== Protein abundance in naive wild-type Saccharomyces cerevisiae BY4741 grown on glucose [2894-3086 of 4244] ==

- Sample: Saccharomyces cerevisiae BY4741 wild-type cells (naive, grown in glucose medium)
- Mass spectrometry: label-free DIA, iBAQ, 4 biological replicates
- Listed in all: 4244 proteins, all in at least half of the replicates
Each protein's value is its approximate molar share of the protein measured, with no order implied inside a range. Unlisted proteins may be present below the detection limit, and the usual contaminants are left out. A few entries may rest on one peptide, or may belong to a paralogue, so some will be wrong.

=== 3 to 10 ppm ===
{"symbol": "ACK1", "name": "Activator of C kinase protein 1"}
{"symbol": "AEP2", "name": "ATPase expression protein 2, mitochondrial"}
{"symbol": "APA2", "name": "Diadenosine 5',5'''-P1,P4-tetraphosphate phosphorylase 2"}
{"symbol": "APM4", "name": "AP-2 complex subunit mu"}
{"symbol": "ARA2", "name": "D-arabinose 1-dehydrogenase"}
{"symbol": "ARE1", "name": "Sterol O-acyltransferase 1"}
{"symbol": "ARK1", "name": "Actin-regulating kinase 1"}
{"symbol": "ASG1", "name": "Activator of stress genes 1"}
{"symbol": "AST2", "name": "Protein AST2"}
{"symbol": "ATP20", "name": "ATP synthase subunit g, mitochondrial"}
{"symbol": "BCD1", "name": "Box C/D snoRNA protein 1"}
{"symbol": "BDP1", "name": "Transcription factor TFIIIB component B''"}
{"symbol": "BEM3", "name": "GTPase-activating protein BEM3"}
{"symbol": "BNI4", "name": "Protein BNI4"}
{"symbol": "BRF1", "name": "Transcription factor IIIB 70 kDa subunit"}
{"symbol": "BRN1", "name": "Condensin complex subunit 2"}
{"symbol": "BRR2", "name": "Pre-mRNA-splicing helicase BRR2"}
{"symbol": "BUD6", "name": "Bud site selection protein 6"}
{"symbol": "BUL2", "name": "Ubiquitin ligase-binding protein BUL2"}
{"symbol": "BUR2", "name": "Protein BUR2"}
{"symbol": "BYE1", "name": "Transcription factor BYE1"}
{"symbol": "CAB5", "name": "Dephospho-CoA kinase CAB5"}
{"symbol": "CAF4", "name": "CCR4-associated factor 4"}
{"symbol": "CBP2", "name": "Cytochrome B pre-mRNA-processing protein 2"}
{"symbol": "CEP3", "name": "Centromere DNA-binding protein complex CBF3 subunit B"}
{"symbol": "COA4", "name": "Cytochrome oxidase assembly factor 4"}
{"symbol": "COG8", "name": "Conserved oligomeric Golgi complex subunit 8"}
{"symbol": "CPR4", "name": "Peptidyl-prolyl cis-trans isomerase CPR4"}
{"symbol": "CTR86", "name": "Ataxin-10 homolog"}
{"symbol": "CUP2", "name": "Transcriptional activator protein CUP2"}
{"symbol": "CUS1", "name": "Cold sensitive U2 snRNA suppressor 1"}
{"symbol": "CWC2", "name": "Pre-mRNA-splicing factor CWC2"}
{"symbol": "CYB2", "name": "L-lactate dehydrogenase (cytochrome)"}
{"symbol": "CYR1", "name": "Adenylate cyclase"}
{"symbol": "DCC1", "name": "Sister chromatid cohesion protein DCC1"}
{"symbol": "DUG3", "name": "Probable glutamine amidotransferase DUG3"}
{"symbol": "ENT4", "name": "Epsin-4"}
{"symbol": "ERG29", "name": "Ergosterol biosynthesis protein 29"}
{"symbol": "ERP6", "name": "Protein ERP6"}
{"symbol": "FAP1", "name": "FKBP12-associated protein 1"}
{"symbol": "FLC1", "name": "Flavin carrier protein 1"}
{"symbol": "FMS1", "name": "Polyamine oxidase FMS1"}
{"symbol": "FOX2", "name": "Peroxisomal hydratase-dehydrogenase-epimerase"}
{"symbol": "GAL7", "name": "Galactose-1-phosphate uridylyltransferase"}
{"symbol": "GCN5", "name": "Histone acetyltransferase GCN5"}
{"symbol": "GEM1", "name": "Mitochondrial Rho GTPase 1"}
{"symbol": "HDA2", "name": "HDA1 complex subunit 2"}
{"symbol": "HFI1", "name": "SAGA complex subunit HFI1"}
{"symbol": "HPC2", "name": "Histone promoter control protein 2"}
{"symbol": "HRD3", "name": "ERAD-associated E3 ubiquitin-protein ligase component HRD3"}
{"symbol": "HSL7", "name": "Protein arginine N-methyltransferase HSL7"}
{"symbol": "IRC21", "name": "Increased recombination centers protein 21"}
{"symbol": "IST1", "name": "Vacuolar protein sorting-associated protein IST1"}
{"symbol": "IWR1", "name": "RNA polymerase II nuclear localization protein IWR1"}
{"symbol": "KAP114", "name": "Importin subunit beta-5"}
{"symbol": "KEI1", "name": "Inositol phosphorylceramide synthase regulatory subunit KEI1"}
{"symbol": "KKQ8", "name": "Probable serine/threonine-protein kinase KKQ8"}
{"symbol": "KSP1", "name": "Serine/threonine-protein kinase KSP1"}
{"symbol": "LAG1", "name": "Ceramide synthase LAG1"}
{"symbol": "LDB19", "name": "Protein LDB19"}
{"symbol": "LOS1", "name": "Exportin-T"}
{"symbol": "LTO1", "name": "Protein LTO1"}
{"symbol": "LYP1", "name": "Lysine-specific permease"}
{"symbol": "MAG1", "name": "DNA-3-methyladenine glycosylase"}
{"symbol": "MAK10", "name": "N-alpha-acetyltransferase 35, NatC auxiliary subunit"}
{"symbol": "MDR1", "name": "GTPase-activating protein GYP2"}
{"symbol": "MED2", "name": "Mediator of RNA polymerase II transcription subunit 2"}
{"symbol": "MET2", "name": "Homoserine O-acetyltransferase"}
{"symbol": "MHF1", "name": "Inner kinetochore subunit MHF1"}
{"symbol": "MIC26", "name": "MICOS subunit MIC26"}
{"symbol": "MKS1", "name": "Negative regulator of RAS-cAMP pathway"}
{"symbol": "MNT3", "name": "Alpha-1,3-mannosyltransferase MNT3"}
{"symbol": "MPC1", "name": "Mitochondrial pyruvate carrier 1"}
{"symbol": "MRPL27", "name": "Large ribosomal subunit protein mL41"}
{"symbol": "MRPL32", "name": "Large ribosomal subunit protein bL32m"}
{"symbol": "MRPS28", "name": "Small ribosomal subunit protein uS15m"}
{"symbol": "MST28", "name": "Multicopy suppressor of SEC21 protein 28"}
{"symbol": "MSW1", "name": "Tryptophan--tRNA ligase, mitochondrial"}
{"symbol": "MTF1", "name": "Mitochondrial transcription factor 1"}
{"symbol": "MTR10", "name": "mRNA transport regulator MTR10"}
{"symbol": "NAM8", "name": "Protein NAM8"}
{"symbol": "NAT2", "name": "Putative N-terminal acetyltransferase 2"}
{"symbol": "NCR1", "name": "NPC intracellular sterol transporter 1-related protein 1"}
{"symbol": "NDC80", "name": "Kinetochore protein NDC80"}
{"symbol": "NHA1", "name": "Na(+)/H(+) antiporter"}
{"symbol": "NMA2", "name": "Nicotinamide/nicotinic acid mononucleotide adenylyltransferase 2"}
{"symbol": "NSL1", "name": "Kinetochore-associated protein NSL1"}
{"symbol": "NVJ1", "name": "Nucleus-vacuole junction protein 1"}
{"symbol": "OPY1", "name": "Pleckstrin homology domain protein OPY1"}
{"symbol": "PBN1", "name": "Protein PBN1"}
{"symbol": "PDC2", "name": "Protein PDC2"}
{"symbol": "PDE1", "name": "3',5'-cyclic-nucleotide phosphodiesterase 1"}
{"symbol": "PDH1", "name": "Probable 2-methylcitrate dehydratase"}
{"symbol": "PHO2", "name": "Regulatory protein PHO2"}
{"symbol": "PHO5", "name": "Repressible acid phosphatase"}
{"symbol": "POP5", "name": "Ribonuclease P/MRP protein subunit POP5"}
{"symbol": "PRP40", "name": "Pre-mRNA-processing protein PRP40"}
{"symbol": "PRP8", "name": "Pre-mRNA-splicing factor 8"}
{"symbol": "PSF3", "name": "DNA replication complex GINS protein PSF3"}
{"symbol": "PSK2", "name": "Serine/threonine-protein kinase PSK2"}
{"symbol": "PUS9", "name": "tRNA pseudouridine(32) synthase, mitochondrial"}
{"symbol": "PXL1", "name": "Paxillin-like protein 1"}
{"symbol": "RAM1", "name": "Protein farnesyltransferase subunit beta"}
{"symbol": "RBS1", "name": "RNA-binding suppressor of PAS kinase protein 1"}
{"symbol": "RFT1", "name": "Man(5)GlcNAc(2)-PP-dolichol translocation protein RFT1"}
{"symbol": "RGR1", "name": "Mediator of RNA polymerase II transcription subunit 14"}
{"symbol": "RHO2", "name": "GTP-binding protein RHO2"}
{"symbol": "RKR1", "name": "E3 ubiquitin-protein ligase listerin"}
{"symbol": "SAM50", "name": "Sorting assembly machinery 50 kDa subunit"}
{"symbol": "SCY1", "name": "Protein kinase-like protein SCY1"}
{"symbol": "SEC2", "name": "Rab guanine nucleotide exchange factor SEC2"}
{"symbol": "SGF11", "name": "SAGA complex subunit SGF11"}
{"symbol": "SHQ1", "name": "Protein SHQ1"}
{"symbol": "SIR2", "name": "NAD-dependent histone deacetylase SIR2"}
{"symbol": "SIW14", "name": "Inositol diphosphatase SIW14"}
{"symbol": "SKO1", "name": "CRE-binding bZIP protein SKO1"}
{"symbol": "SLH1", "name": "RQC trigger complex helicase SLH1"}
{"symbol": "SNF6", "name": "Transcription regulatory protein SNF6"}
{"symbol": "SPP1", "name": "COMPASS component SPP1"}
{"symbol": "SPS19", "name": "Peroxisomal 2,4-dienoyl-CoA reductase SPS19 [(3E)-enoyl-CoA-producing]"}
{"symbol": "SSL2", "name": "General transcription and DNA repair factor IIH helicase/translocase subunit XPB/SSL2"}
{"symbol": "SYC1", "name": "Protein SYC1"}
{"symbol": "TAD3", "name": "tRNA-specific adenosine deaminase subunit TAD3"}
{"symbol": "TES1", "name": "Peroxisomal acyl-coenzyme A thioester hydrolase 1"}
{"symbol": "TGL3", "name": "Triacylglycerol lipase 3"}
{"symbol": "TIP20", "name": "Protein transport protein TIP20"}
{"symbol": "TMN2", "name": "Transmembrane 9 superfamily member 2"}
{"symbol": "TRS120", "name": "Trafficking protein particle complex II-specific subunit 120"}
{"symbol": "USE1", "name": "Protein transport protein USE1"}
{"symbol": "UTR1", "name": "NAD(+) kinase"}
{"symbol": "VPH2", "name": "Vacuolar ATPase assembly integral membrane protein VPH2"}
{"symbol": "VPS25", "name": "Vacuolar protein-sorting-associated protein 25"}
{"symbol": "VPS33", "name": "Vacuolar protein sorting-associated protein 33"}
{"symbol": "YEL043W", "name": "Uncharacterized protein YEL043W"}
{"symbol": "YER079W", "name": "Uncharacterized protein YER079W"}
{"symbol": "YGL140C", "name": "Uncharacterized membrane protein YGL140C"}
{"symbol": "YGL185C", "name": "Putative 2-hydroxyacid dehydrogenase YGL185C"}
{"symbol": "YHL017W", "name": "Uncharacterized membrane protein YHL071W"}
{"symbol": "YIH1", "name": "Protein IMPACT homolog"}
{"symbol": "YIP1", "name": "Protein transport protein YIP1"}
{"symbol": "YJL049W", "name": "Uncharacterized protein YJL049W"}
{"symbol": "YML119W", "name": "Uncharacterized protein YML119W"}
{"symbol": "YMR087W", "name": "Probable ADP-ribose 1''-phosphate phosphatase YML087W"}
{"symbol": "YMR196W", "name": "Uncharacterized protein YMR196W"}
{"symbol": "YPK3", "name": "Serine/threonine-protein kinase YPK3"}
{"symbol": "YPK9", "name": "Vacuolar cation-transporting ATPase YPK9"}
{"symbol": "YPT35", "name": "Endosomal/vacuolar adapter protein YPT35"}
{"symbol": "YTH1", "name": "mRNA 3'-end-processing protein YTH1"}

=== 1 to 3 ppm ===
{"gene": "AIM14", "protein": "Probable metalloreductase AIM14"}
{"gene": "AIM18", "protein": "Altered inheritance of mitochondria protein 18, mitochondrial"}
{"gene": "ARG8", "protein": "Acetylornithine aminotransferase, mitochondrial"}
{"gene": "CAC2", "protein": "Chromatin assembly factor 1 subunit B"}
{"gene": "CNE1", "protein": "Calnexin homolog"}
{"gene": "DAL1", "protein": "Allantoinase"}
{"gene": "DSC3", "protein": "DSC E3 ubiquitin ligase complex subunit 3"}
{"gene": "DUF1", "protein": "DUB-associated factor 1"}
{"gene": "ESA1", "protein": "Histone acetyltransferase ESA1"}
{"gene": "FBP26", "protein": "Fructose-2,6-bisphosphatase"}
{"gene": "FTH1", "protein": "Iron transporter FTH1"}
{"gene": "FYV8", "protein": "Protein FYV8"}
{"gene": "FZF1", "protein": "Zinc finger protein FZF1"}
{"gene": "GLC3", "protein": "1,4-alpha-glucan-branching enzyme"}
{"gene": "GPB1", "protein": "Guanine nucleotide-binding protein subunit beta 1"}
{"gene": "GYP6", "protein": "GTPase-activating protein GYP6"}
{"gene": "JJJ1", "protein": "J protein JJJ1"}
{"gene": "LDO16", "protein": "Lipid droplet organization protein LDO16"}
{"gene": "MET8", "protein": "Siroheme biosynthesis protein MET8"}
{"gene": "MOB1", "protein": "DBF2 kinase activator protein MOB1"}
{"gene": "MOD5", "protein": "tRNA dimethylallyltransferase"}
{"gene": "MTF2", "protein": "Mitochondrial translation factor 2"}
{"gene": "NMD4", "protein": "Nonsense-mediated decay protein 4"}
{"gene": "PEX1", "protein": "Peroxisomal ATPase PEX1"}
{"gene": "PEX5", "protein": "Peroxisomal targeting signal receptor"}
{"gene": "PHO89", "protein": "Phosphate permease PHO89"}
{"gene": "POA1", "protein": "ADP-ribose 1''-phosphate phosphatase"}
{"gene": "POX1", "protein": "Acyl-coenzyme A oxidase"}
{"gene": "PUN1", "protein": "Protein PUN1"}
{"gene": "QDR2", "protein": "Quinidine resistance protein 2"}
{"gene": "RIM20", "protein": "pH-response regulator protein palA/RIM20"}
{"gene": "RRD2", "protein": "Serine/threonine-protein phosphatase 2A activator 2"}
{"gene": "RSM27", "protein": "Small ribosomal subunit protein mS33"}
{"gene": "SCW11", "protein": "Probable family 17 glucosidase SCW11"}
{"gene": "SEN15", "protein": "tRNA-splicing endonuclease subunit SEN15"}
{"gene": "SLM2", "protein": "Phosphatidylinositol 4,5-bisphosphate-binding protein SLM2"}
{"gene": "SOG2", "protein": "Leucine-rich repeat-containing protein SOG2"}
{"gene": "UBP13", "protein": "Ubiquitin carboxyl-terminal hydrolase 13"}
{"gene": "UFO1", "protein": "Ubiquitin ligase complex F-box protein UFO1"}
{"gene": "VID30", "protein": "GID complex subunit 1"}
{"gene": "YBR197C", "protein": "Uncharacterized protein YBR197C"}
{"gene": "YDR541C", "protein": "Putative uncharacterized oxidoreductase YDR541C"}
{"gene": "YIL086C", "protein": "Uncharacterized protein YIL086C"}
{"gene": "YLR036C", "protein": "Uncharacterized protein YLR036C"}
{"gene": "YNL058C", "protein": "Vacuolar membrane protein YNL058C"}